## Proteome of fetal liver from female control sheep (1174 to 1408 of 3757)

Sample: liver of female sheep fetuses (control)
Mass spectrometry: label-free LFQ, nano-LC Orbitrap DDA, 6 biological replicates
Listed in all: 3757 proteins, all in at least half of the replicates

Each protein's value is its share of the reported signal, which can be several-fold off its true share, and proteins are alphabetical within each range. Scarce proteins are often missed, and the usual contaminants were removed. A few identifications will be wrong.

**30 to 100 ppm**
symbol	name	matched species
ACAA1	Acetyl-CoA acyltransferase 1	Bos taurus
ACOX3	Acyl-coenzyme A oxidase	Ovis aries
ACP1	Acid phosphatase 1, soluble	Capra hircus
ACP5	Tartrate-resistant acid phosphatase type 5	Ovis aries
ADD3	Adducin 3	Bos taurus
ADH6	Alcohol dehydrogenase 6 (Class V)	Bos taurus
AFDN	Afadin, adherens junction formation factor	Ovis aries
AK4	Adenylate kinase 4, mitochondrial	Bos taurus
AKAP13	A-kinase anchoring protein 13	Ovis aries
AKR1A1	Aldo-keto reductase family 1 member A1	Bos taurus
ALG2	ALG2, alpha-1,3/1,6-mannosyltransferase	Ovis aries
AMBP	Alpha-1-microglobulin/bikunin precursor	Ovis aries
ANK3	Ankyrin 3	Ovis aries
ANP32B	Uncharacterized protein	Sus scrofa
ANXA11	Annexin	Ovis aries
ANXA3	Annexin	Ovis aries
AP1G1	Adaptor related protein complex 1 gamma 1 subunit	Sus scrofa
AP1M1	AP-1 complex subunit mu-1	Bos taurus
API5	Apoptosis inhibitor 5	Equus caballus
APOH	Beta-2-glycoprotein 1	Bos taurus
ARF4	ADP-ribosylation factor 4	Bos taurus
ARFGAP3	ADP-ribosylation factor GTPase-activating protein 3	Bos taurus
ARHGAP1	Rho GTPase activating protein 1	Bos taurus
ARL8B	ADP-ribosylation factor-like protein 8B	Bos taurus
ASL	Uncharacterized protein	Sus scrofa
ASPDH	Aspartate dehydrogenase domain containing	Ovis aries
ASRGL1	Asparaginase like 1	Ovis aries
ATAD1	ATPase family AAA domain-containing protein 1	Bos taurus
ATP5F1D	ATP synthase F(1) complex subunit delta, mitochondrial	Bos taurus
ATP6V1A	V-type proton ATPase catalytic subunit A	Bos taurus
ATP6V1B2	V-type proton ATPase subunit B, brain isoform	Bos taurus
BCAP31	B-cell receptor-associated protein 31	Bos taurus
BSG	Basigin	Bos taurus
BTF3	Transcription factor BTF3	Bos taurus
BUB3	Mitotic checkpoint protein BUB3	Bos taurus
C14orf166	RNA transcription, translation and transport factor protein	Sus scrofa
CAB39	Calcium-binding protein 39	Bos taurus
CALU	Calumenin	Sus scrofa
CAPNS1	Calpain small subunit 1	Sus scrofa
CARS	Cysteinyl-tRNA synthetase	Ovis aries
CASP6	Caspase 6	Ovis aries
CATHL2	Cathelicidin-2	Ovis aries
CDH16	Cadherin 16	Ovis aries
CDV3	Uncharacterized protein	Bos taurus
CES3	Carboxylic ester hydrolase	Ovis aries
CLUH	Clustered mitochondria protein homolog	Sus scrofa
COASY	Coenzyme A synthase	Bos taurus
COBLL1	Cordon-bleu WH2 repeat protein like 1	Ovis aries
COL6A2	Collagen type VI alpha 2 chain	Bos taurus
COPS3	COP9 signalosome complex subunit 3	Bos taurus
COPS6	COP9 signalosome complex subunit 6	Bos taurus
CORO1C	Coronin	Bos taurus
COTL1	Coactosin-like protein	Bos taurus
CREG1	Cellular repressor of E1A stimulated genes 1	Ovis aries
CSNK2B	Casein kinase II subunit beta	Bos taurus
CTDSPL2	CTD small phosphatase like 2	Equus caballus
CTSC	Cathepsin C	Ovis aries
CYP2D6	Cytochrome P450 2D6	Ovis aries
DDC	Dopa decarboxylase	Ovis aries
DDX5	DEAD-box helicase 5	Equus caballus
DEK	DEK protein	Bos taurus
DKC1	Dyskeratosis congenita 1	Ovis aries
DNAJA2	DnaJ homolog subfamily A member 2	Bos taurus
DNM1L	Dynamin-1-like protein	Bos taurus
E2FB11	Mannose C-type lectin receptor	Ovis aries
EDF1	Endothelial differentiation related factor 1	Ovis aries
EIF2S2	Eukaryotic translation initiation factor 2 subunit 2	Bos taurus
EIF3C	Eukaryotic translation initiation factor 3 subunit C	Bos taurus
EIF3K	Eukaryotic translation initiation factor 3 subunit K	Bos taurus
EIF4E	Eukaryotic translation initiation factor 4E	Bos taurus
EIF4H	Eukaryotic translation initiation factor 4H	Bos taurus
EIF5	Eukaryotic translation initiation factor 5	Ovis aries
EIF5B	Eukaryotic translation initiation factor 5B	Ovis aries
ENOPH1	Enolase-phosphatase 1	Ovis aries
ENOSF1	Enolase superfamily member 1	Ovis aries
ENTPD5	Ectonucleoside triphosphate diphosphohydrolase 5	Sus scrofa
EZR	Ezrin	Bos taurus
F2	Prothrombin	Ovis aries
FAM120A	Family with sequence similarity 120A	Ovis aries
FARSA	Phenylalanyl-tRNA synthetase alpha subunit	Ovis aries
FARSB	FARSB protein	Bos taurus
FASN	Fatty acid synthase	Capra hircus
FAU	Small ribosomal subunit protein eS30	Bos taurus
FGB	Fibrinogen beta chain	Equus caballus
FN1	Fibronectin	Equus caballus
FOXRED1	FAD dependent oxidoreductase domain containing 1	Ovis aries
FSCN1	Fascin	Bos taurus
FUBP1	Far upstream element binding protein 1	Equus caballus
G3MZ57	Uncharacterized protein	Bos taurus
G6PD	Glucose-6-phosphate 1-dehydrogenase	Ovis aries
GALK2	Galactokinase 2	Bos taurus
GET3	ATPase GET3	Bos taurus
GMPPB	Mannose-1-phosphate guanylyltransferase catalytic subunit beta	Bos taurus
GMPR	GMP reductase	Bos taurus
GMPR2	GMP reductase 2	Bos taurus
GNAS	GNAS complex locus	Ovis aries
GRHPR	Glyoxylate and hydroxypyruvate reductase	Ovis aries
GSTM1	Glutathione S-transferase Mu 1	Bos taurus
HDLBP	High density lipoprotein binding protein	Bos taurus
HEXA	Beta-hexosaminidase subunit alpha	Bos taurus
HMGCL	3-hydroxymethyl-3-methylglutaryl-CoA lyase	Ovis aries
HMGCS2	3-hydroxy-3-methylglutaryl coenzyme A synthase	Capra hircus
HMOX1	Heme oxygenase 1	Capra hircus
HPGD	15-hydroxyprostaglandin dehydrogenase [NAD(+)]	Bos taurus
HRMT1L2	HMT1 hnRNP methyltransferase-like 2 isoform 3	Bos taurus
HSD17B6	Hydroxysteroid 17-beta dehydrogenase 6	Ovis aries
HUWE1	HECT, UBA and WWE domain containing 1, E3 ubiquitin protein ligase	Sus scrofa
IAH1	Isoamyl acetate-hydrolyzing esterase 1 homolog	Bos taurus
IARS2	Isoleucyl-tRNA synthetase 2, mitochondrial	Ovis aries
IFIT5	Interferon induced protein with tetratricopeptide repeats 5	Ovis aries
ISG17	Interferon stimulated gene 17	Capra hircus
ISOC1	Isochorismatase domain-containing protein 1	Bos taurus
KMO	Kynurenine 3-monooxygenase	Ovis aries
L1	Major capsid protein L1	Equus caballus papillomavirus 4
LANCL1	LanC like 1	Ovis aries
LARP1	La ribonucleoprotein domain family member 1	Bos taurus
LBR	Lamin B receptor	Ovis aries
LOC101109035	5-hydroxyisourate hydrolase	Ovis aries
LOC101112304	Uncharacterized protein	Ovis aries
LOC101117146	Uncharacterized protein	Ovis aries
LPP	LIM domain containing preferred translocation partner in lipoma	Bos taurus
LTF	Lactotransferrin	Ovis aries
LYPLA2	Lysophospholipase II	Bos taurus
MAGOH/MAGOHB	Protein mago nashi homolog	Bos taurus
MAN2A1	Alpha-mannosidase	Ovis aries
MCEE	Methylmalonyl-CoA epimerase	Ovis aries
MGST1	Microsomal glutathione S-transferase 1	Ovis aries
MLEC	Malectin	Bos taurus
MLYCD	MLYCD protein	Bos taurus
MOGS	Mannosyl-oligosaccharide glucosidase	Ovis aries
MPO	Myeloperoxidase	Ovis aries
MRPS18A	Large ribosomal subunit protein mL66	Bos taurus
MTF2	Metal response element binding transcription factor 2	Sus scrofa
MUC4	Mucin 4, cell surface associated	Bos taurus
MYH11	Myosin heavy chain 11	Ovis aries
MYO1C	Unconventional myosin-Ic	Bos taurus
NADSYN1	Glutamine-dependent NAD(+) synthetase	Ovis aries
NAXE	NAD(P)H-hydrate epimerase	Bos taurus
NDUFA12	NADH dehydrogenase [ubiquinone] 1 alpha subcomplex subunit 12	Bos taurus
NDUFB7	NADH:ubiquinone oxidoreductase subunit B7	Ovis aries
NDUFB8	NADH dehydrogenase [ubiquinone] 1 beta subcomplex subunit 8, mitochondrial	Bos taurus
NDUFB9	NADH:ubiquinone oxidoreductase subunit B9	Ovis aries
NDUFS5	NADH:ubiquinone oxidoreductase subunit S5	Ovis aries
NDUFS8	NADH dehydrogenase [ubiquinone] iron-sulfur protein 8, mitochondrial	Bos taurus
NMNAT1	Nicotinamide-nucleotide adenylyltransferase	Ovis aries
NMRAL1	NmrA-like family domain-containing protein 1	Bos taurus
NOP16	Uncharacterized protein	Equus caballus
NUP155	Nucleoporin 155	Bos taurus
NYNRIN	NYN domain and retroviral integrase containing	Equus caballus
P02554	Tubulin beta chain	Sus scrofa
PDLIM5	PDZ and LIM domain 5	Ovis aries
PDXDC1	Pyridoxal dependent decarboxylase domain containing 1	Ovis aries
PEPD	Peptidase D	Bos taurus
PFAS	Phosphoribosylformylglycinamidine synthase	Bos taurus
PICALM	PICALM protein	Bos taurus
PIP4K2C	Phosphatidylinositol-5-phosphate 4-kinase type 2 gamma	Ovis aries
PITPNB	Phosphatidylinositol transfer protein beta isoform	Bos taurus
PM20D2	Peptidase M20 domain containing 2	Ovis aries
PMPCA	Peptidase, mitochondrial processing alpha subunit	Ovis aries
PPA1	Pyrophosphatase (inorganic) 1	Ovis aries
PRAM1	PML-RARA regulated adaptor molecule 1	Bos taurus
PRDX3	Peroxiredoxin 3	Equus caballus
PRP14	Growth hormone E3	Bos taurus
PRRC1	Proline rich coiled-coil 1	Sus scrofa
PSAP	Saposin-B-Val	Sus scrofa
PSMB5	Proteasome subunit beta type-5	Bos taurus
PSMD4	26S proteasome non-ATPase regulatory subunit 4	Bos taurus
PSPC1	Paraspeckle component 1	Bos taurus
PUF60	Poly(U) binding splicing factor 60	Sus scrofa
RAB14	Ras-related protein Rab-14	Sus scrofa
RAB5A	Ras-related protein Rab-5A	Bos taurus
RAB6A	Uncharacterized protein	Bos taurus
RAC1	Ras-related C3 botulinum toxin substrate 1	Bos taurus
RALY	RALY heterogeneous nuclear ribonucleoprotein	Ovis aries
RANBP2	RAN binding protein 2	Ovis aries
RAP2C	Ras-related protein Rap-2c	Bos taurus
RBM14	RNA-binding protein 14	Bos taurus
RBM3	RNA-binding protein 3	Capra hircus
RHOA	Transforming protein RhoA	Bos taurus
RPS28	Small ribosomal subunit protein eS28	Bos taurus
RRBP1	Uncharacterized protein	Sus scrofa
SAE1	SUMO-activating enzyme subunit 1	Bos taurus
SAMHD1	SAM and HD domain containing deoxynucleoside triphosphate triphosphohydrolase 1	Ovis aries
SCCPDH	Saccharopine dehydrogenase (putative)	Ovis aries
SCFD1	Sec1 family domain containing 1	Ovis aries
SDHA	Succinate dehydrogenase (quinone)	Bos taurus
SEC14L6	SEC14 like lipid binding 6	Ovis aries
SEC23B	Sec23 homolog B, coat complex II component	Ovis aries
SEC23IP	SEC23 interacting protein	Ovis aries
SEPHS1	Selenide, water dikinase 1	Bos taurus
SEPT9	Septin 9	Ovis aries
SF3A3	Splicing factor 3a subunit 3	Bos taurus
SHMT2	Serine hydroxymethyltransferase	Ovis aries
SIRT3	NAD-dependent protein deacetylase	Ovis aries
SIRT5	NAD-dependent protein deacylase sirtuin-5, mitochondrial	Bos taurus
SLC25A1	Solute carrier family 25 member 1	Equus caballus
SLC25A20	Mitochondrial carnitine/acylcarnitine carrier protein	Bos taurus
SLC9A3R1	Na(+)/H(+) exchange regulatory cofactor NHE-RF	Ovis aries
SMC3	Structural maintenance of chromosomes protein	Equus caballus
SNRPE	Small nuclear ribonucleoprotein E	Bos taurus
SNX1	Sorting nexin-1	Bos taurus
SPTAN1	Spectrin alpha, non-erythrocytic 1	Ovis aries
SRPRA	SRP receptor alpha subunit	Ovis aries
SRSF1	Serine/arginine-rich splicing factor 1	Bos taurus
SRSF7	Serine/arginine-rich splicing factor 7	Bos taurus
ST6GAL1	Beta-galactosamide alpha-2,6-sialyltranferase 1	Capra hircus
STMN1	Stathmin	Bos taurus
STOM	Stomatin	Sus scrofa
SUB1	SUB1 homolog, transcriptional regulator	Equus caballus
SUCLA2	Succinate--CoA ligase [ADP-forming] subunit beta, mitochondrial	Bos taurus
TALDO1	Transaldolase	Ovis aries
TARDBP	TAR DNA binding protein	Bos taurus
TAT	Tyrosine aminotransferase	Ovis aries
TBL2	Transducin beta like 2	Ovis aries
TPR	Translocated promoter region, nuclear basket protein	Ovis aries
TRIM28	Tripartite motif containing 28	Ovis aries
TSFM	Elongation factor Ts, mitochondrial	Bos taurus
TTC36	Tetratricopeptide repeat protein 36	Bos taurus
TTC38	Tetratricopeptide repeat domain 38	Ovis aries
TUBB1	Tubulin beta chain	Ovis aries
TUBG1	Tubulin gamma-1 chain	Bos taurus
TXNL1	Uncharacterized protein	Sus scrofa
U2AF1	Splicing factor U2AF 35 kDa subunit	Bos taurus
U2AF2	U2 snRNP auxiliary factor large subunit	Ovis aries
UAP1	UDP-N-acteylglucosamine pyrophosphorylase 1	Bos taurus
UBA5	Ubiquitin-like modifier-activating enzyme 5	Bos taurus
UBR4	Ubiquitin protein ligase E3 component n-recognin 4	Ovis aries
USP5	Ubiquitinyl hydrolase 1	Bos taurus
USP9X	Ubiquitin specific peptidase 9, X-linked	Bos taurus
VPS26A	Vacuolar protein sorting-associated protein 26A	Bos taurus
W5P6S5	Nicotinate-nucleotide pyrophosphorylase [carboxylating]	Ovis aries
W5PHI7	Uncharacterized protein	Ovis aries
W5PVY6	Uncharacterized protein	Ovis aries
W5PYR3	Uncharacterized protein	Ovis aries
ZNF423	Zinc finger protein 423	Equus caballus